# Exonuclease domain-containing protein (REXO2), Felis catus

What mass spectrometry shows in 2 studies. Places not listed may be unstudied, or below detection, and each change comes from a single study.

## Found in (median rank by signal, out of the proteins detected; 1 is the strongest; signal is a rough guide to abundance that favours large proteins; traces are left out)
• oocytes — rank 170 of 3200 (1 study)
• renal cortex — rank 1600 of 2600 (1 study)
• renal medulla — rank 1600 of 2400 (1 study)